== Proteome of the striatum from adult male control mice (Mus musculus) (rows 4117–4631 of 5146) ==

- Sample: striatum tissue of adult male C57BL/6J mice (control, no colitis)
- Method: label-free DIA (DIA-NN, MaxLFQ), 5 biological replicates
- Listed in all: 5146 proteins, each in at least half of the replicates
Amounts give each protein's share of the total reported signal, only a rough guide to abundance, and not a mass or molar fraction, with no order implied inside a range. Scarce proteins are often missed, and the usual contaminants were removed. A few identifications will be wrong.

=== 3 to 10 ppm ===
- 2410002F23Rik RIKEN cDNA 2410002F23 gene
- 4930402H24Rik RIKEN cDNA 4930402H24 gene
- Abca1 Phospholipid-transporting ATPase ABCA1
- Abca2 ATP-binding cassette sub-family A member 2
- Abcd3 ATP-binding cassette sub-family D member 3
- Abhd3 Phospholipase ABHD3
- Ace Angiotensin-converting enzyme
- Ache Acetylcholinesterase
- Ada Adenosine deaminase
- Adarb1 Double-stranded RNA-specific editase 1
- Adhfe1 Hydroxyacid-oxoacid transhydrogenase, mitochondrial
- Aff4 AF4/FMR2 family member 4
- Afg2a ATPase family gene 2 protein homolog A
- Agbl4 Cytosolic carboxypeptidase 6
- Ago3 Protein argonaute-3
- Ahsa2 Activator of 90 kDa heat shock protein ATPase homolog 2
- Aif1 Allograft inflammatory factor 1
- Akap6 A kinase (PRKA) anchor protein 6
- Akap8 A-kinase anchor protein 8
- Aldh1a7 Aldehyde dehydrogenase, cytosolic 1
- Alkbh5 RNA demethylase ALKBH5
- Amotl1 Angiomotin-like protein 1
- Ankrd27 Ankyrin repeat domain-containing protein 27
- Ankrd34a Ankyrin repeat domain 34A
- Ankrd44 Serine/threonine-protein phosphatase 6 regulatory ankyrin repeat subunit B
- Ankrd50 Ankyrin repeat domain 50
- Ano10 Anoctamin-10
- Anxa1 Annexin A1
- Ap4e1 AP-4 complex subunit epsilon-1
- Apbb1ip Amyloid beta A4 precursor protein-binding family B member 1-interacting protein
- Apoo MICOS complex subunit Mic26
- Aqr RNA helicase aquarius
- Arhgap10 Rho GTPase-activating protein 10
- Arhgap17 Rho GTPase-activating protein 17
- Arhgef10l Rho guanine nucleotide exchange factor 10-like protein
- Arhgef26 Rho guanine nucleotide exchange factor (GEF) 26
- Armc1 Armadillo repeat-containing protein 1
- Armcx2 Armadillo repeat-containing X-linked protein 2
- Arpp21 cAMP-regulated phosphoprotein 21
- Asah2 Neutral ceramidase
- Atad3a ATPase family AAA domain-containing protein 3A
- Atg2a Autophagy-related protein 2 homolog A
- Atl3 Atlastin-3
- Atp1b2 Sodium/potassium-transporting ATPase subunit beta-2
- Atp6ap2 Renin receptor
- Atxn1 Ataxin-1
- Aup1 Lipid droplet-regulating VLDL assembly factor AUP1
- Aven Cell death regulator Aven
- B4galnt1 Beta-1,4 N-acetylgalactosaminyltransferase 1
- B4gat1 Beta-1,4-glucuronyltransferase 1
- Bbs5 BBSome complex member BBS5
- Bcap29 B-cell receptor-associated protein 29
- Bcar3 Breast cancer anti-estrogen resistance protein 3 homolog
- Bccip BRCA2 and CDKN1A-interacting protein
- Bcl11a BCL11 transcription factor A
- Bend6 BEN domain-containing protein 6
- Bicd1 Protein bicaudal D homolog 1
- Bloc1s1 Biogenesis of lysosome-related organelles complex 1 subunit 1
- Brap BRCA1-associated protein
- Brd8 Bromodomain-containing protein 8
- Bscl2 Seipin
- Bud31 Protein BUD31 homolog
- C1qtnf5 Complement C1q tumor necrosis factor-related protein 5
- C3 Complement C3
- Cacna1b Voltage-dependent N-type calcium channel subunit alpha-1B
- Cacnb1 Voltage-dependent L-type calcium channel subunit beta-1
- Cacnb4 Voltage-dependent L-type calcium channel subunit beta-4
- Camkmt Calmodulin-lysine N-methyltransferase
- Capn5 Calpain-5
- Caskin2 Caskin-2
- Cbfb Core-binding factor subunit beta
- Ccp110 Centriolar coiled-coil protein of 110 kDa
- Cdc123 Translation initiation factor eIF2 assembly protein
- Cdc42ep1 Cdc42 effector protein 1
- Cdk5r2 Cyclin-dependent kinase 5 activator 2
- Cep131 Centrosomal protein of 131 kDa
- Cetn2 Centrin-2
- Cetn3 Centrin-3
- Chd5 Chromodomain-helicase-DNA-binding protein 5
- Chml Rab proteins geranylgeranyltransferase component A 2
- Ckap4 Cytoskeleton-associated protein 4
- Clcn6 H(+)/Cl(-) exchange transporter 6
- Clstn3 Calsyntenin-3
- Cnot11 CCR4-NOT transcription complex subunit 11
- Cnot9 CCR4-NOT transcription complex subunit 9
- Cntnap5a Contactin-associated protein like 5-1
- Coq4 Ubiquinone biosynthesis protein COQ4 homolog, mitochondrial
- Coq8b Atypical kinase COQ8B, mitochondrial
- Cplx2 Complexin-2
- Cpm Carboxypeptidase M
- Cpne9 Copine-9
- Cradd Death domain-containing protein CRADD
- Cryba4 Beta-crystallin A4
- Csrp2 Cysteine and glycine-rich protein 2
- Cstpp1 Centriolar satellite-associated tubulin polyglutamylase complex regulator 1
- Ctc1 CST complex subunit CTC1
- Ctnna1 Catenin alpha-1
- Cux1 Homeobox protein cut-like 1
- Cwf19l1 CWF19-like protein 1
- Cyb5r1 NADH-cytochrome b5 reductase 1
- Cyp2s1 Cytochrome P450 2S1
- Dag1 Dystroglycan 1
- Dagla Diacylglycerol lipase-alpha
- Dars2 Aspartate--tRNA ligase, mitochondrial
- Dcc Netrin receptor DCC
- Dcp2 m7GpppN-mRNA hydrolase
- Dcun1d5 DCN1-like protein 5
- Ddr1 Epithelial discoidin domain-containing receptor 1
- Ddx20 Probable ATP-dependent RNA helicase DDX20
- Ddx47 Probable ATP-dependent RNA helicase DDX47
- Ddx59 Probable ATP-dependent RNA helicase DDX59
- Dennd6a Protein DENND6A
- Dhx35 DEAH (Asp-Glu-Ala-His) box polypeptide 35
- Dhx38 DEAH (Asp-Glu-Ala-His) box polypeptide 38
- Dkc1 H/ACA ribonucleoprotein complex subunit DKC1
- Dmap1 DNA methyltransferase 1-associated protein 1
- Dnajc9 DnaJ homolog subfamily C member 9
- Dpcd Protein DPCD
- Dusp14 Dual specificity protein phosphatase 14
- Dusp23 Dual specificity protein phosphatase 23
- Dync2i1 Cytoplasmic dynein 2 intermediate chain 1
- Ebna1bp2 Probable rRNA-processing protein EBP2
- Ecsit Evolutionarily conserved signaling intermediate in Toll pathway, mitochondrial
- Eef2k Eukaryotic elongation factor 2 kinase
- Eeig1 Early estrogen-induced gene 1 protein
- Eeig2 EEIG family member 2
- Efhd1 EF-hand domain-containing protein D1
- Eif2ak4 eIF-2-alpha kinase GCN2
- Elp6 Elongator complex protein 6
- Eml3 Echinoderm microtubule-associated protein-like 3
- Endou Uridylate-specific endoribonuclease
- Epb41 Protein 4.1
- Ephb3 Ephrin type-B receptor 3
- Eps8l2 Epidermal growth factor receptor kinase substrate 8-like protein 2
- Erbin Erbin
- Ercc3 General transcription and DNA repair factor IIH helicase/translocase subunit XPB
- Esyt1 Extended synaptotagmin-1
- F3 Tissue factor
- Fads1 Acyl-CoA (8-3)-desaturase
- Fads6 Fatty acid desaturase 6
- Fam171b Protein FAM171B
- Fam184a Family with sequence similarity 184, member A
- Fam217b Family with sequence similarity 217, member B
- Fastkd2 FAST kinase domain-containing protein 2, mitochondrial
- Fbxo10 F-box only protein 10
- Fchsd1 F-BAR and double SH3 domains protein 1
- Fem1aa Protein fem-1 homolog A-A
- Fen1 Flap endonuclease 1
- Fgd1 FYVE, RhoGEF and PH domain-containing protein 1
- Fgf12 Fibroblast growth factor 12
- Fgfr1op2 FGFR1 oncogene partner 2 homolog
- Fgfr2 Fibroblast growth factor receptor 2
- Fhl3 Four and a half LIM domains protein 3
- Folh1 Glutamate carboxypeptidase 2
- Foxk2 Forkhead box protein K2
- Foxo1 Forkhead box protein O1
- Frg1 Protein FRG1
- Frmd4a FERM domain-containing protein 4A
- Frmpd3 FERM and PDZ domain-containing 3
- Fut8 Alpha-(1,6)-fucosyltransferase
- Fyco1 FYVE and coiled-coil domain-containing protein 1
- Galm Galactose mutarotase
- Gatad2a Transcriptional repressor p66 alpha
- Gatm Glycine amidinotransferase, mitochondrial
- Gbp2 Guanylate-binding protein 2
- Gbp9 Guanylate-binding protein 9
- Ggh Gamma-glutamyl hydrolase
- Gid8 Glucose-induced degradation protein 8 homolog
- Glyr1 Cytokine-like nuclear factor N-PAC
- Gna12 Guanine nucleotide-binding protein subunit alpha-12
- Gnl3l Guanine nucleotide-binding protein-like 3-like protein
- Golga2 Golgin subfamily A member 2
- Golga5 Golgin subfamily A member 5
- Golga7 Golgin subfamily A member 7
- Golm2 Protein GOLM2
- Gpc5 Glypican-5
- Gprasp2 G-protein coupled receptor-associated sorting protein 2
- Gpx3 Glutathione peroxidase 3
- Gramd1b Protein Aster-B
- Grb14 Growth factor receptor-bound protein 14
- Gria4 Glutamate receptor 4
- Grsf1 G-rich sequence factor 1
- Gstm7 Glutathione S-transferase Mu 7
- Gtf2f1 General transcription factor IIF subunit 1
- Gtf3c2 General transcription factor 3C polypeptide 2
- Gtf3c5 General transcription factor 3C polypeptide 5
- Habp4 Intracellular hyaluronan-binding protein 4
- Hapln3 Hyaluronan and proteoglycan link protein 3
- Hapln4 Hyaluronan and proteoglycan link protein 4
- Hdac3 Histone deacetylase 3
- Heatr6 HEAT repeat-containing protein 6
- Hecw1 E3 ubiquitin-protein ligase HECW1
- Herc3 Hect domain and RLD 3
- Hexa Beta-hexosaminidase subunit alpha
- Hmbs Porphobilinogen deaminase
- Hpx Hemopexin
- Hspa13 Heat shock 70 kDa protein 13
- Hykk Hydroxylysine kinase
- Ids Iduronate 2-sulfatase
- Ift122 Intraflagellar transport protein 122 homolog
- Ift172 Intraflagellar transport protein 172 homolog
- Ift56 Intraflagellar transport protein 56
- Ighv1-31 Immunoglobulin heavy variable 1-31
- Ilrun Protein ILRUN
- Ints1 Integrator complex subunit 1
- IntS13 Integrator complex subunit 13
- Ints6 Integrator complex subunit 6
- Ints7 Integrator complex subunit 7
- Ipo8 Importin-8
- Iqsec2 IQ motif and SEC7 domain-containing protein 2
- Isoc2b Isochorismatase domain-containing protein 2B
- Itih5 Inter-alpha-trypsin inhibitor heavy chain H5
- Itpkb Kinase
- Jakmip2 Janus kinase and microtubule-interacting protein 2
- Jcad Junctional cadherin 5-associated protein
- Kank3 KN motif and ankyrin repeat domain-containing protein 3
- Kank4 KN motif and ankyrin repeat domain-containing protein 4
- Kbtbd6 Kelch repeat and BTB (POZ) domain-containing 6
- Kcnma1 Calcium-activated potassium channel subunit alpha-1
- Kcnq2 Potassium voltage-gated channel subfamily KQT member 2
- Kctd10 BTB/POZ domain-containing adapter for CUL3-mediated RhoA degradation protein 3
- Kctd13 BTB/POZ domain-containing adapter for CUL3-mediated RhoA degradation protein 1
- Kctd17 Potassium channel tetramerisation domain-containing 17
- Kdm5c Lysine-specific demethylase 5C
- Khnyn Protein KHNYN
- Kiaa0319l Dyslexia-associated protein KIAA0319-like protein
- Kif1c Kinesin-like protein KIF1C
- Kif21b Kinesin-like protein KIF21B
- Klhdc7a Kelch domain-containing protein 7A
- Klhdc9 Kelch domain-containing protein 9
- Klhl18 Kelch-like protein 18
- Klhl22 Kelch-like protein 22
- Klhl42 Kelch-like protein 42
- Kndc1 Kinase non-catalytic C-lobe domain-containing protein 1
- L3hypdh Trans-L-3-hydroxyproline dehydratase
- Larp4 La-related protein 4
- Larp4b La-related protein 4B
- Lig3 DNA ligase 3
- Lima1 LIM domain and actin-binding protein 1
- Lrrc4b Leucine-rich repeat-containing protein 4B
- Lrrfip1 Leucine-rich repeat flightless-interacting protein 1
- Lrrfip2 Leucine-rich repeat flightless-interacting protein 2
- Lrrk2 Leucine-rich repeat serine/threonine-protein kinase 2
- Lztr1 Leucine-zipper-like transcriptional regulator 1
- Magi3 Membrane-associated guanylate kinase, WW and PDZ domain-containing protein 3
- Man2a2 Alpha-mannosidase 2x
- Man2b1 Lysosomal alpha-mannosidase
- Mapda N6-Methyl-AMP deaminase
- Mbd3 Methyl-CpG-binding domain protein 3
- Mcc Mutated in colorectal cancers
- Mcf2l Guanine nucleotide exchange factor DBS
- Mcm3ap Germinal-center associated nuclear protein
- Mctp1 Multiple C2 and transmembrane domain-containing protein 1
- Mdn1 Midasin
- Meak7 MTOR-associated protein MEAK7
- Med14 Mediator of RNA polymerase II transcription subunit 14
- Med17 Mediator of RNA polymerase II transcription subunit 17
- Mepce 7SK snRNA methylphosphate capping enzyme
- Mettl3 N(6)-adenosine-methyltransferase catalytic subunit METTL3
- Mff Mitochondrial fission factor
- Micall1 MICAL-like protein 1
- Mid1ip1 Mid1-interacting protein 1
- Mier1 Mesoderm induction early response protein 1
- Miga2 Mitoguardin 2
- Mknk1 MAP kinase-interacting serine/threonine-protein kinase 1
- Mpdz Multiple PDZ domain protein
- Mprip Myosin phosphatase Rho-interacting protein
- Mrpl24 Large ribosomal subunit protein uL24m
- Mrpl41 Large ribosomal subunit protein mL41
- Mrpl46 Large ribosomal subunit protein mL46
- Mrps10 Small ribosomal subunit protein uS10m
- Mrps21 Small ribosomal subunit protein bS21m
- Mrto4 mRNA turnover protein 4 homolog
- Mtfmt Methionyl-tRNA formyltransferase, mitochondrial
- Mtmr10 Myotubularin-related protein 10
- Mtrf1l Peptide chain release factor 1-like, mitochondrial
- Mtss1 Protein MTSS 1
- Myo1e Unconventional myosin-Ie
- Myo9b Unconventional myosin-IXb
- Naglu Alpha-N-acetylglucosaminidase
- Nans N-acetylneuraminate-9-phosphate synthase
- Nat2 Arylamine N-acetyltransferase 2
- Nbas Neuroblastoma-amplified sequence
- Nbeal1 Neurobeachin-like 1
- Ncoa1 Nuclear receptor coactivator 1
- Ncoa2 Nuclear receptor coactivator 2
- Ndn Necdin
- Ndufa8 NADH dehydrogenase [ubiquinone] 1 alpha subcomplex subunit 8
- Ndufaf5 Arginine-hydroxylase NDUFAF5, mitochondrial
- Ndufb8 NADH dehydrogenase [ubiquinone] 1 beta subcomplex subunit 8, mitochondrial
- Ndufb9 NADH dehydrogenase [ubiquinone] 1 beta subcomplex subunit 9
- Necab1 N-terminal EF-hand calcium-binding protein 1
- Nek4 Serine/threonine-protein kinase Nek4
- Nelfe Negative elongation factor E
- Nes Nestin
- Neu1 Sialidase-1
- Nfix Nuclear factor 1 X-type
- Nfyc Nuclear transcription factor Y subunit gamma
- Nid1 Nidogen-1
- Nle1 Notchless protein homolog 1
- Nmnat3 Nicotinamide/nicotinic acid mononucleotide adenylyltransferase 3
- Nob1 RNA-binding protein NOB1
- Nol9 Polynucleotide 5'-hydroxyl-kinase NOL9
- Nop2 Probable 28S rRNA (cytosine-C(5))-methyltransferase
- Nop58 Nucleolar protein 58
- Nosip Nitric oxide synthase-interacting protein
- Npepl1 Probable aminopeptidase NPEPL1
- Nptx2 Neuronal pentraxin-2
- Nr2c2 Nuclear receptor subfamily 2 group C member 2
- Nrp2 Neuropilin-2
- Ntng1 Netrin-G1
- Nubpl Iron-sulfur cluster transfer protein NUBPL
- Nudt8 Mitochondrial coenzyme A diphosphatase NUDT8
- Nup160 Nuclear pore complex protein Nup160
- Nup50 Nuclear pore complex protein Nup50
- Nxn Nucleoredoxin
- Otud7b OTU domain-containing protein 7B
- Otulin Ubiquitin thioesterase otulin
- P2ry12 P2Y purinoceptor 12
- Paat ATPase PAAT
- Pak5 Serine/threonine-protein kinase PAK 5
- Palld Palladin
- Papola Poly(A) polymerase alpha
- Parva Alpha-parvin
- Patl1 Protein PAT1 homolog 1
- Paxbp1 PAX3- and PAX7-binding protein 1
- Pbx1 Pre-B-cell leukemia transcription factor 1
- Pcdh17 Protocadherin 17
- Pcdh9 Protocadherin 9
- Pcm1 Pericentriolar material 1 protein
- Pcsk2 Neuroendocrine convertase 2
- Pde12 2',5'-phosphodiesterase 12
- Pde8b High affinity cAMP-specific and IBMX-insensitive 3',5'-cyclic phosphodiesterase 8B
- Peak1 Inactive tyrosine-protein kinase PEAK1
- Peli1 E3 ubiquitin-protein ligase pellino homolog 1
- Pelo Protein pelota homolog
- Pfdn5 Prefoldin subunit 5
- Pgap1 GPI inositol-deacylase
- Phactr4 Phosphatase and actin regulator 4
- Phldb1 Pleckstrin homology-like domain family B member 1
- Phykpl 5-phosphohydroxy-L-lysine phospho-lyase
- Pigs GPI-anchor transamidase component PIGS
- Pik3c2a Phosphatidylinositol 4-phosphate 3-kinase C2 domain-containing subunit alpha
- Pir Pirin
- Pja1 E3 ubiquitin-protein ligase Praja-1
- Pla2g4a Cytosolic phospholipase A2
- Plekhm2 Pleckstrin homology domain-containing family M member 2
- Plpp6 Polyisoprenoid diphosphate/phosphate phosphohydrolase PLPP6
- Plxna2 Plexin-A2
- Plxnb1 Plexin-B1
- Plxnb2 Plexin-B2
- Pm20d2 Xaa-Arg dipeptidase
- Pnpla6 Patatin-like phospholipase domain-containing protein 6
- Pold2 DNA polymerase delta subunit 2
- Polr1d DNA-directed RNA polymerases I and III subunit RPAC2
- Polr3a DNA-directed RNA polymerase subunit
- Ppp2r2c Serine/threonine-protein phosphatase 2A 55 kDa regulatory subunit B gamma isoform
- Ppp4r1 Serine/threonine-protein phosphatase 4 regulatory subunit 1
- Preb Guanine nucleotide-exchange factor SEC12
- Prkab1 5'-AMP-activated protein kinase subunit beta-1
- Prkg1 cGMP-dependent protein kinase 1
- Prodh Proline dehydrogenase 1, mitochondrial
- Prorsd1 Prolyl-tRNA synthetase associated domain-containing protein 1
- Prpf38a Pre-mRNA-splicing factor 38A
- Prpf40b Pre-mRNA-processing factor 40 homolog B
- Psd2 PH and SEC7 domain-containing protein 2
- Psme4 Proteasome activator complex subunit 4
- Ptpdc1 Protein tyrosine phosphatase domain-containing protein 1
- Ptpn4 Tyrosine-protein phosphatase non-receptor type 4
- Ptpra Receptor-type tyrosine-protein phosphatase alpha
- Ptprr Receptor-type tyrosine-protein phosphatase R
- Pxk PX domain-containing protein kinase-like protein
- R3hdm2 R3H domain-containing protein 2
- Rab22a Ras-related protein Rab-22A
- Rab26 Ras-related protein Rab-26
- Rab33b Ras-related protein Rab-33B
- Rabepk Rab9 effector protein with kelch motifs
- Rabl3 Rab-like protein 3
- Rapgef3 Rap guanine nucleotide exchange factor 3
- Rapgefl1 Rap guanine nucleotide exchange factor-like 1
- Rasa2 Ras GTPase-activating protein 2
- Rasal2 RAS protein activator-like 2
- Raver1 Ribonucleoprotein PTB-binding 1
- Rbm27 RNA-binding protein 27
- Rbm28 RNA-binding protein 28
- Rbm5 RNA-binding protein 5
- Rbm6 RNA-binding motif protein 6
- Rc3h1 Roquin-1
- Rcsd1 CapZ-interacting protein
- Rgl2 Ral guanine nucleotide dissociation stimulator-like 2
- Rgn Regucalcin
- Rimkla N-acetylaspartylglutamate synthase A
- Rnf141 RING finger protein 141
- Rpa3 Replication protein A 14 kDa subunit
- Rpp25 Ribonuclease P protein subunit p25
- Rps6kb2 Ribosomal protein S6 kinase beta-2
- Rrm1 Ribonucleoside-diphosphate reductase large subunit
- Rrp12 RRP12-like protein
- Rrp9 U3 small nucleolar RNA-interacting protein 2
- Rsph1 Radial spoke head 1 homolog
- Rsrc1 Serine/Arginine-related protein 53
- Rtl8b CAAX box 1 homolog A (Human)
- Rtn2 Reticulon-2
- RTRAF RNA transcription, translation and transport factor protein
- Rusc1 AP-4 complex accessory subunit RUSC1
- Ryr3 Ryanodine receptor 3
- Samd4b Protein Smaug homolog 2
- Scly Selenocysteine lyase
- Scyl3 Protein-associating with the carboxyl-terminal domain of ezrin
- Sdc4 Syndecan-4
- Sde2 Splicing regulator SDE2
- Sdf4 45 kDa calcium-binding protein
- Sec61a1 Protein transport protein Sec61 subunit alpha isoform 1
- Serpinb8 Serpin B8
- Serpinc1 Antithrombin-III
- Sfn 14-3-3 protein sigma
- Sfxn1 Sideroflexin-1
- Sike1 Suppressor of IKBKE 1
- Sin3b Paired amphipathic helix protein Sin3b
- Sipa1l3 Signal-induced proliferation-associated 1-like protein 3
- Slain1 SLAIN motif-containing protein 1
- Slc16a1 Monocarboxylate transporter 1
- Slc22a23 Solute carrier family 22 member 23
- Slc4a1ap Solute carrier family 4 (anion exchanger), member 1, adaptor protein
- Slc4a3 Anion exchange protein 3
- Slc9a1 Sodium/hydrogen exchanger 1
- Smarca5 SWI/SNF-related matrix-associated actin-dependent regulator of chromatin subfamily A member 5
- Smg7 Nonsense-mediated mRNA decay factor SMG7
- Smg9 Nonsense-mediated mRNA decay factor SMG9
- Smyd2 N-lysine methyltransferase SMYD2
- Snph Syntaphilin
- Snx11 Sorting nexin-11
- Snx13 Sorting nexin-13
- Snx19 Sorting nexin-19
- Snx24 Sorting nexin-24
- Snx25 Sorting nexin-25
- Spag7 Sperm-associated antigen 7
- Spata2 Spermatogenesis-associated protein 2
- Spats2l SPATS2-like protein
- Srek1 Splicing regulatory glutamine/lysine-rich protein 1
- Srsf9 Serine/arginine-rich splicing factor 9
- Ssr4 Translocon-associated protein subunit delta
- Stat2 Signal transducer and activator of transcription 2
- Stom Stomatin
- Stt3a Dolichyl-diphosphooligosaccharide--protein glycosyltransferase subunit STT3A
- Stx18 Syntaxin-18
- Stxbp5l Syntaxin-binding protein 5-like
- Sugp1 SURP and G-patch domain-containing protein 1
- Svip Small VCP/p97-interacting protein
- Syndig1 Synapse differentiation-inducing gene protein 1
- Syt13 Synaptotagmin-13
- Tacc2 Transforming acidic coiled-coil-containing protein 2
- Taf6l TAF6-like RNA polymerase II p300/CBP-associated factor-associated factor 65 kDa subunit 6L
- Tbc1d1 TBC1 domain family member 1
- Tbc1d14 TBC1 domain family member 14
- Tbc1d16 TBC1 domain family, member 16
- Tbc1d8b TBC1 domain family member 8B
- Tdrd3 Tudor domain-containing protein 3
- Tex264 Testis-expressed protein 264 homolog
- Tfrc Transferrin receptor protein 1
- Thada tRNA (32-2'-O)-methyltransferase regulator THADA
- Tle4 Transducin-like enhancer protein 4
- Tmem132a Transmembrane protein 132A
- Tmem65 Transmembrane protein 65
- Tnfaip3 Tumor necrosis factor alpha-induced protein 3
- Tnrc6a Trinucleotide repeat-containing gene 6A protein
- Tnrc6b Trinucleotide repeat-containing gene 6B protein
- Tomm40 Mitochondrial import receptor subunit TOM40 homolog
- Top2b DNA topoisomerase 2-beta
- Top3b DNA topoisomerase 3-beta-1
- Tor1a Torsin-1A
- Tpd52l1 Tumor protein D53
- Tprg1l Tumor protein p63-regulated gene 1-like protein
- Tra2b Transformer-2 protein homolog beta
- Trak1 Trafficking kinesin-binding protein 1
- Trim24 Transcription intermediary factor 1-alpha
- Trim26 Tripartite motif-containing protein 26
- Trip11 Thyroid hormone receptor interactor 11
- Ttc9c Tetratricopeptide repeat protein 9C
- Tubb1 Tubulin beta-1 chain
- Tubgcp5 Gamma-tubulin complex component 5
- Tulp3 Tubby-related protein 3
- Txlng Gamma-taxilin
- Txnrd3 Thioredoxin reductase 3
- Ubash3b Ubiquitin-associated and SH3 domain-containing protein B
- Ubl4a Ubiquitin-like protein 4A
- Ubqln4 Ubiquilin-4
- Ubr5 E3 ubiquitin-protein ligase UBR5
- Uck2 Uridine-cytidine kinase 2
- Uevld Ubiquitin-conjugating enzyme E2 variant 3
- Ufl1 E3 UFM1-protein ligase 1
- Ufsp2 Ufm1-specific protease 2
- Ulk2 Serine/threonine-protein kinase ULK2
- Unk RING finger protein unkempt homolog
- Uri1 Unconventional prefoldin RPB5 interactor
- Usp25 Ubiquitin carboxyl-terminal hydrolase 25
- Usp29 Ubiquitin carboxyl-terminal hydrolase 29
- Usp48 Ubiquitin carboxyl-terminal hydrolase 48
- Vezt Vezatin
- Vill Villin-like protein
- Vps37b Vacuolar protein sorting-associated protein 37B
- Wac WW domain-containing adapter protein with coiled-coil
- Wdr35 WD repeat-containing protein 35
- Wdr4 tRNA (guanine-N(7)-)-methyltransferase non-catalytic subunit WDR4
- Wdr41 WD repeat-containing protein 41
- Wdr82 WD repeat-containing protein 82
- Wdsub1 WD repeat, SAM and U-box domain-containing protein 1
- Wdtc1 WD and tetratricopeptide repeats protein 1
- Wwc2 Protein WWC2
- Xab2 Pre-mRNA-splicing factor SYF1
- Xrcc6 X-ray repair cross-complementing protein 6
- Zc3h14 Zinc finger CCCH domain-containing protein 14
- Zfyve16 Zinc finger FYVE domain-containing protein 16
- Zfyve9 Zinc finger FYVE domain-containing protein
- Zmym4 Zinc finger MYM-type protein 4